Caenorhabditis elegans Aspartate dehydrogenase domain-containing protein (CELE_F17C8.9) [C0P278]

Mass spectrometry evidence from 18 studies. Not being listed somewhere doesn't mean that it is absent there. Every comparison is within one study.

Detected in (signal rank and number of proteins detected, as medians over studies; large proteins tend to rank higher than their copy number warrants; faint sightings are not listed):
* dauer larva; rank 1200 of 3100 (1 study)
* larva; rank 1400 of 3300 (1 study)
* whole animal; rank 1800 of 4700 (4 studies, 1300 to 2500)
* whole organism; rank 1900 of 3800 (5 studies, 1700 to 2400)
* whole body; rank 2300 of 5100 (4 studies, 1700 to 2800)
* young adult; rank 2300 of 5200 (2 studies, 1700 to 2900)

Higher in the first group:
* added Sip1 vs no added chaperone, in insoluble fraction of lysate from non-synchronized hsp-17 deletion Caenorhabditis elegans heated at 37 °C: 4.7× (n=4)

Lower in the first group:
* day 6 vs day 0, wild type, in insoluble protein aggregates from Caenorhabditis elegans: 2.1× (n=3)
* day 15 vs day 1 of adulthood, wild type, in whole adult C. elegans worms: 1.8× (n=4)
* ncl-1 RNAi vs control RNAi at adult day 2, in whole adult Caenorhabditis elegans worms fed E. coli HT115: 1.7× (n=5)
* adult day 12 vs adult day 2, both control RNAi, in whole adult Caenorhabditis elegans worms fed E. coli HT115: 2.6× (n=5)
* 200 µg/mL silica nanoparticles vs water mock control, in whole 4-day-old adult Caenorhabditis elegans EG1285 unc-47p::GFP GABAergic reporter worms: 1.6× (n=6)

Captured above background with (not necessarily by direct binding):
* GCN-1 pull-down vs N2 control, in GFP-Trap pull-downs from Caenorhabditis elegans: 2.2× (n=3)
* Sip1 pull-down vs pre-immune serum control, at 37 °C, in antiserum co-immunoprecipitations from lysate of mixed-stage Caenorhabditis elegans worms: 3.7× (n=3)
* Hsp16.2 pull-down vs pre-immune serum control, at 37 °C, in antiserum co-immunoprecipitations from lysate of mixed-stage Caenorhabditis elegans worms: 2.6× (n=3)